Phosphatidylcholine species in mouse NIH-3T3 fibroblasts after 10 minutes of DMSO vehicle

Mouse NIH-3T3 fibroblasts grown in DMEM with 10% fetal calf serum were exposed to the DMSO vehicle for 10 minutes. They are the earliest vehicle control in a time course testing acetyl-CoA carboxylase inhibitors. Phospholipids were extracted from washed, trypsinized cells, and a preselected set of phosphatidylcholine (PC) species was measured by targeted LC-MS/MS, with each species named by its two fatty acyl chains.

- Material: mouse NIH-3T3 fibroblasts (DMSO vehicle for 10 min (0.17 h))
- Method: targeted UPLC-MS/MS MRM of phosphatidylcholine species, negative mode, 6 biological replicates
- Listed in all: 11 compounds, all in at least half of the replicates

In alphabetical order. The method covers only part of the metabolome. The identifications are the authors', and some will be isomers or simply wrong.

- PC 16:0_16:1
- PC 16:0_18:1
- PC 16:0_20:4
- PC 16:0_22:5
- PC 16:0_22:6
- PC 16:1_18:1
- PC 18:0_18:1
- PC 18:0_20:4
- PC 18:1/18:1
- PC 18:1_18:2
- PC 18:1_20:4

This is a targeted panel of eleven PC species, not a full lipidome. It covers saturated and monounsaturated combinations such as PC 16:0_18:1 and PC 18:1/18:1, as well as polyunsaturated species carrying arachidonate (20:4), docosapentaenoate (22:5) or docosahexaenoate (22:6).